# Mus musculus Cops7b (COP9 signalosome complex subunit 7b) [Q8BV13]

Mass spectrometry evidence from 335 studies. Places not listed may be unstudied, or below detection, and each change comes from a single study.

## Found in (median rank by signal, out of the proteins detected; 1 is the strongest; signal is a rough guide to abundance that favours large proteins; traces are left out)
  mini-oocytes — no. 720 of 6000 (1 study)
  oocytes and preimplantation embryos — no. 590 of 2600 (1 study)
  cortical GFP-negative cells — no. 780 of 4700 (1 study)
  iKras PDAC cells — no. 890 of 5100 (1 study)
  glomeruli — no. 1300 of 9700 (1 study)
  full-grown oocytes — no. 870 of 3200 (2 studies, 390 to 1400)
  embryonic cerebral cortex — no. 1400 of 6200 (2 studies, 1000 to 1700)
  primary neurons — no. 1900 of 9200 (1 study)
  cortico-hippocampal neurons — no. 1200 of 4000 (1 study)
  cortical cultures (Mus musculus with Human alphaherpesvirus 1) — no. 1300 of 4100 (1 study)
  Hoxb8 progenitor cells — no. 1500 of 4800 (1 study)
  reticulocytes — no. 960 of 1900 (1 study)
  colon epithelial cells — no. 1700 of 6200 (2 studies, 330 to 3100)
  cortical cultures — no. 1400 of 4200 (1 study)
  neural stem cells — no. 1400 of 4000 (3 studies, 1200 to 1500)
  T-cell blasts — no. 1500 of 4100 (1 study)
  spleen T cells — no. 1400 of 3300 (1 study)
  late 2-cell embryo — no. 1800 of 5200 (2 studies, 1500 to 2000)
  morula — no. 1600 of 4300 (2 studies, 1000 to 2300)
  bone marrow inflammatory monocytes — no. 2100 of 6700 (1 study)
  tail tendon — no. 1200 of 2300 (1 study)
  round spermatids — no. 2000 of 6100 (2 studies, 1600 to 2400)
  Hoxb8-derived neutrophils — no. 1600 of 3900 (1 study)
  lung adenocarcinoma cells — no. 2000 of 5500 (1 study)
  cortical neurons (Mus musculus with West Nile virus) — no. 1900 of 4800 (1 study)
  8-cell embryo — no. 1700 of 3900 (2 studies, 1300 to 2000)
  oocytes — no. 1600 of 3600 (4 studies, 1000 to 2900)
  2-cell embryo — no. 1300 of 2200 (1 study)
  4-cell embryo — no. 1600 of 3600 (2 studies, 1200 to 2100)
  1-cell embryo — no. 1400 of 2500 (1 study)
  metaphase II oocytes — no. 1100 of 1600 (1 study)
  spinal cord neural stem cells — no. 2100 of 5400 (1 study)
  lens fiber cells — no. 1400 of 2400 (1 study)
  MutuDC cells — no. 2300 of 6400 (1 study)
  late 1-cell embryo — no. 2100 of 5200 (2 studies, 1900 to 2200)
  MII oocytes — no. 2100 of 5200 (3 studies, 1400 to 2300)
  Paneth cells — no. 2000 of 4600 (1 study)
  head — no. 2300 of 5800 (1 study)
  spinal cord stem cell cultures — no. 2600 of 7700 (1 study)
  podocytes — no. 2600 of 7400 (1 study)
  mammary tumor cells — no. 1600 of 2700 (1 study)
  pre-B cells — no. 1700 of 3000 (2 studies, 1300 to 2000)
  spermatocytes — no. 2600 of 7000 (1 study)
  spermatogonia — no. 2600 of 7300 (1 study)
  intestinal organoids — no. 2100 of 4600 (1 study)
  LM3 cells — no. 2400 of 5800 (1 study)
  ML-1 cells — no. 2600 of 7000 (1 study)
  Paneth cells (Mus musculus with Salmonella enterica) — no. 2100 of 4600 (1 study)
  cortical neurons — no. 2400 of 5800 (6 studies, 1700 to 4100)
  forebrain excitatory neurons — no. 2200 of 4700 (1 study)
  embryo — no. 2400 of 5400 (2 studies, 2200 to 2500)
  activated T cells — no. 1500 of 2300 (1 study)
  dorsal root ganglion — no. 3000 of 8800 (2 studies)
  fetal liver HSPCs — no. 1800 of 3300 (1 study)
  microglia — no. 2500 of 6100 (8 studies, middle half 2300 to 3000)
  cultured microglia — no. 2700 of 7000 (1 study)
  back skin — no. 1900 of 3600 (1 study)
  pluripotent stem cells — no. 2700 of 7000 (1 study)
  cortex — no. 2400 of 5400 (2 studies, 2200 to 2600)
  pancreatic islets — no. 2800 of 7200 (4 studies, 2500 to 3600)
  blood progenitor cells — no. 3000 of 8300 (1 study)
  neural progenitor cells — no. 2300 of 4600 (2 studies, 1600 to 2900)
  retina — no. 2300 of 4800 (7 studies, 2100 to 3000)
  anterior presomitic mesoderm — no. 2900 of 7500 (1 study)
  BV-2 cells — no. 2800 of 7100 (2 studies, 2100 to 3500)
  RAW264.7 cells (Mus musculus with Streptococcus suis) — no. 1800 of 2800 (1 study)
  posterior presomitic mesoderm — no. 2900 of 7400 (1 study)
  Ba/F3 cells — no. 2500 of 5700 (1 study)
  colon — no. 3100 of 8200 (4 studies, 540 to 5300)
  testis — no. 2700 of 6200 (6 studies, 260 to 4100)
  lung neutrophils — no. 2200 of 4000 (2 studies, 2000 to 2400)
  somites — no. 3000 of 7500 (1 study)
  CD4+ T cells — no. 2900 of 7100 (7 studies, 2100 to 4900)
  CD8+ T cells — no. 2900 of 6700 (11 studies, middle half 2500 to 3800)
  sciatic nerve — no. 2800 of 6400 (3 studies, 2300 to 3800)
  forepaw — no. 2100 of 3500 (1 study)
  embryonic fibroblasts — no. 2800 of 6400 (11 studies, middle half 2500 to 3400)
  Neuro-2a cells — no. 3100 of 7200 (2 studies, 2400 to 3700)
  brain — no. 3000 of 6600 (22 studies, middle half 2600 to 3500)
  calvarial osteoblasts — no. 2600 of 4800 (1 study)
  retinal progenitor cells — no. 2500 of 4700 (1 study)
  NCU10K cells — no. 2200 of 3600 (1 study)
  hypothalamus — no. 3100 of 7100 (2 studies, 2500 to 3700)
  pancreas — no. 3200 of 7400 (2 studies, 2800 to 3600)
  gastruloids — no. 2600 of 5000 (1 study)
  hippocampal neurons — no. 3200 of 7300 (2 studies)
  neural retina — no. 3000 of 6200 (2 studies, 2600 to 3300)
  brainstem — no. 2600 of 5000 (2 studies, 2100 to 3200)
  primary myoblasts — no. 2900 of 6000 (1 study)
  embryonic stem cells — no. 2800 of 5400 (18 studies, middle half 2500 to 3000)
  hippocampus — no. 2800 of 5600 (20 studies, middle half 2300 to 3500)
  GT1-7 cells — no. 2300 of 3700 (1 study)
  bone marrow pro/pre-B cells — no. 2400 of 4200 (1 study)
  muscle-tendon junction — no. 2200 of 3400 (1 study)
  C2C12 myotubes — no. 2800 of 5300 (2 studies, 1300 to 4200)
  Hoxb8-derived macrophages — no. 2700 of 5100 (2 studies, 2500 to 3000)
  peripheral nerve — no. 2100 of 2900 (1 study)
  small cell lung cancer cells — no. 2900 of 5700 (1 study)
  T cells — no. 3300 of 7400 (1 study)
  IMG microglial cells — no. 3400 of 8100 (1 study)
  pancreatic cancer organoids — no. 2700 of 5100 (1 study)
  peritoneal exudate cells — no. 2600 of 4700 (1 study)
  spleen — no. 3500 of 8100 (5 studies, 3100 to 4600)
  bEnd.3 cells — no. 2900 of 5600 (1 study)
  marginal zone B cells — no. 2700 of 4900 (1 study)
  naive CD4+ T cells — no. 2100 of 3100 (1 study)
  splenic marginal zone B cells — no. 2700 of 4900 (1 study)
  fibroblasts — no. 2700 of 4800 (1 study)
  Th2 cells — no. 3300 of 7200 (2 studies, 2600 to 4000)
  inhibitory forebrain neurons — no. 2400 of 3800 (1 study)
  neocortex — no. 2900 of 5100 (1 study)
  blastocyst — no. 2800 of 5100 (2 studies, 2200 to 3500)
  tenocytes — no. 3200 of 6200 (1 study)
  neuroblastoma tumor — no. 3700 of 8200 (2 studies, 3300 to 4000)
  spinal cord macrophages — no. 3700 of 8400 (1 study)
  activated B cells — no. 3600 of 7800 (2 studies)
  soleus muscle — no. 2800 of 4800 (1 study)
  mast cells — no. 3300 of 6600 (1 study)
  activated splenocytes — no. 2900 of 5000 (1 study)
  left ventricle — no. 2900 of 4900 (1 study)
  thalamus — no. 3900 of 8800 (1 study)
  MEF cells — no. 3000 of 5100 (1 study)
  hepatoma cells — no. 3900 of 8600 (1 study)
  bone marrow-derived macrophages — no. 3400 of 6400 (4 studies, 3100 to 3800)
  pancreatic cancer cells — no. 3600 of 7100 (1 study)
  right ventricle — no. 3000 of 5100 (1 study)
  skeletal muscle — no. 3200 of 5600 (4 studies, 1700 to 4300)
  NIH-3T3 cells — no. 3400 of 6200 (4 studies, 680 to 4700)
  cerebellum — no. 3400 of 6300 (4 studies, 2300 to 4400)
  cultured hippocampal neurons — no. 2900 of 4400 (1 study)
  striatum — no. 3300 of 5700 (7 studies, 1900 to 4600)
  Hepa 1-6 cells — no. 3800 of 7800 (1 study)
  B cells — no. 3600 of 6800 (2 studies, 3100 to 4100)
  preCFU-E bone marrow progenitors — no. 2900 of 4400 (1 study)
  nucleus accumbens — no. 3200 of 5400 (1 study)
  heart left ventricle — no. 3200 of 5100 (1 study)
  Pfa1 cells — no. 2800 of 4100 (1 study)
  CLU177 cells — no. 2900 of 4100 (1 study)
  cytotoxic T cells — no. 3600 of 6700 (4 studies, 3200 to 4100)
  thymus — no. 4000 of 7900 (2 studies, 3100 to 4800)
  γδT17 cells — no. 3500 of 6100 (1 study)
  prefrontal cortex — no. 3400 of 5600 (4 studies, 2500 to 4000)
  spleen B cells — no. 3500 of 5900 (2 studies, 3400 to 3600)
  AML cells — no. 3400 of 5600 (1 study)
  B16 cells — no. 3400 of 5600 (1 study)
  blood myeloid cells — no. 3500 of 6000 (1 study)
  Th17 cells — no. 3600 of 6000 (1 study)
  small intestine — no. 3800 of 6900 (1 study)
  intestine — no. 4100 of 7800 (2 studies, 4000 to 4100)
  corpus callosum — no. 3300 of 5100 (2 studies, 2600 to 3900)
  cerebral cortex — no. 3200 of 5000 (9 studies, middle half 2500 to 3500)
  peritoneal mast cells — no. 3200 of 4700 (1 study)
  kidney — no. 3800 of 6800 (7 studies, 750 to 6000)
  bone marrow — no. 4100 of 7600 (2 studies, 3900 to 4300)
  lymph node T cells — no. 3900 of 7000 (1 study)
  gonadal white adipocytes — no. 4100 of 7600 (1 study)
  embryo head — no. 4000 of 7400 (1 study)
  preosteoclasts — no. 3500 of 5600 (1 study)
  splenic red pulp macrophages — no. 3700 of 6400 (1 study)
  diaphragm — no. 3700 of 6100 (1 study)
  mIMCD-3 cells — no. 3400 of 5100 (2 studies, 3200 to 3500)
  paw skin — no. 4000 of 6900 (2 studies, 3300 to 4600)
  left atrium — no. 3500 of 5500 (1 study)
  right atrium — no. 3500 of 5500 (1 study)
  RAW264.7 cells — no. 3600 of 5700 (2 studies, 3100 to 4200)
  midbrain — no. 3400 of 5100 (1 study)
  peritoneal macrophages — no. 4100 of 6800 (1 study)
  BMA3.1A7 cells — no. 3700 of 5500 (1 study)
  liver — no. 4000 of 6500 (15 studies, middle half 3300 to 4600)
  epididymal white adipose tissue — no. 4100 of 6700 (2 studies, 3800 to 4500)
  heart — no. 3900 of 5900 (5 studies, 2800 to 4200)
  NSC-34 cells — no. 4000 of 6300 (1 study)
  CGR8 cells — no. 4000 of 6000 (1 study)
  astrocytes — no. 4100 of 6200 (1 study)
  hematopoietic progenitor cells — no. 4200 of 6600 (1 study)
  MH22a cells — no. 4100 of 6300 (1 study)
  brown adipose tissue — no. 4100 of 6000 (3 studies, 2800 to 5300)
  lung — no. 4400 of 6600 (11 studies, middle half 3600 to 4900)
  lung fibroblasts — no. 4700 of 7100 (1 study)
  ovary — no. 5100 of 7900 (1 study)
  stomach — no. 5200 of 8000 (2 studies, 4700 to 5600)
  intestinal epithelial cells — no. 5000 of 7300 (1 study)
  forebrain — no. 5100 of 7600 (1 study)
  B16-F10 cells — no. 5100 of 7400 (1 study)
  MIN6 cells — no. 5400 of 8300 (1 study)
  visceral adipose tissue — no. 6000 of 8700 (1 study)

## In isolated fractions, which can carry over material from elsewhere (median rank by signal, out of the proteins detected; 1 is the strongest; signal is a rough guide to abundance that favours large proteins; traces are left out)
  frontal cortex, synaptosomes — no. 470 of 3000 (1 study)
  embryonic stem cells, nucleus — no. 1100 of 4200 (1 study)
  lung, nuclear extract — no. 1700 of 7400 (1 study)
  hippocampus, cytosol — no. 1800 of 7800 (1 study)
  cerebral cortex, cytosol — no. 2000 of 8200 (1 study)
  kidney, nuclear extract — no. 1900 of 7200 (1 study)

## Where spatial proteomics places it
  cytoplasm — liver

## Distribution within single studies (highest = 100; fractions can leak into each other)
  brain 100, kidney 50, liver 46
  fractions of neural stem cells: cytosol 100, whole 55, nucleus 29
  olfactory bulb 100, hippocampus 95, frontal cortex 85, striatum 79, down to cerebellum 39

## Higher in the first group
  Beng50 vs untreated, wild-type cells, in cultured mouse cells with wild-type ZNG1: 1.6-fold (n=4)
  day 3 vs day 0 of reprogramming, CYLD-deficient, in mouse embryonic fibroblasts and early iPSC colonies during reprogramming with Yamanaka factors: 1.6-fold (n=3)
  Clpp knockout vs control, both with non-targeting siRNA, in immortalized mouse embryonic fibroblasts: quantified only in CLPP KO (n=3)
  medium from Atg7 knockout adipocytes vs medium from wild type adipocytes, both on high-fat diet, in medium conditioned for 24 h by gonadal white adipose tissue adipocytes from high-fat-diet-fed mice: 1.6-fold (n=4)
  GLP-1RA/tesaglitazar conjugate vs vehicle, in hypothalamus of male diet-induced obese C57BL/6J mice: 1.7-fold (n=5)
  advanced NASH (fibrotic) vs normal, in liver of mice: 1.7-fold (n=8)
  hepatocyte-specific Atg7 knockout vs control, in cytoplasmic fraction of livers from 3-month-old C57BL/6 mice: 2.3-fold

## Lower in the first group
  activated vs naive, in primary B cells from mouse lymph nodes: 2.1-fold (n=3)
  anti-IgM + anti-CD40 (40 h) vs naive, in B cells purified from lymph nodes of adult C57BL/6 mice: 1.5-fold (n=3)
  blastocyst vs full-grown oocyte, in blastocysts from C57BL/6J female x PWK/PhJ male mice, cultured in vitro from 8-cell embryos vs full-grown oocytes of C57BL/6J female mice: 2.7-fold (n=2)
  4 weeks vs 1 week of age, in brain of C57BL/6J mice: 1.5-fold (n=9)
  CYLD-deficient vs wild-type, day 3 of reprogramming, in mouse embryonic fibroblasts and early iPSC colonies during reprogramming with Yamanaka factors: 1.5-fold (n=3)
  CYLD-deficient vs wild-type, day 4 of reprogramming, in mouse embryonic fibroblasts and early iPSC colonies during reprogramming with Yamanaka factors: 1.9-fold (n=3)
  Lonp1 siRNA knockdown vs non-targeting siRNA, both in Clpp knockout cells, in immortalized mouse embryonic fibroblasts: quantified only in CLPP KO (n=3)
  osmotic stress (sucrose 450 mosm/L, 24 h) vs control medium, both mock transfected, in mouse embryonic fibroblast (MEF) cells: 2.1-fold (n=5)
  4F mini-oocytes (day 21) vs in vivo fully grown oocytes, in oocyte-like cells (mini-oocytes) induced in culture from mouse embryonic stem cells vs fully grown oocytes collected from ovaries of mice: 2.4-fold (n=3)
  8F mini-oocytes (day 21) vs in vivo fully grown oocytes, in oocyte-like cells (mini-oocytes) induced in culture from mouse embryonic stem cells vs fully grown oocytes collected from ovaries of mice: 2.2-fold (n=3)
  postnatal day 5 vs day 2, in oocytes isolated from mouse ovaries: 2.5-fold (n=6)

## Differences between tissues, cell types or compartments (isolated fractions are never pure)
  cerebellum vs frontal cortex, in Mus musculus: 2.2-fold lower (n=8)
  kidney vs brain, in Mus musculus: 2-fold lower (n=2)
  liver vs brain, in Mus musculus: 2.2-fold lower (n=2)
  lung vs liver, ZT7, in Mus musculus nuclear extract: 2-fold higher (n=3)
  nucleus vs whole cell input, in mouse neural stem cells: 1.9-fold lower (n=4)
  nucleus vs cytosol, in mouse neural stem cells: 3.5-fold lower (n=4)
  exosomes vs parental cell lysate, in Mus musculus T-cell blasts: 2.4-fold lower (n=3)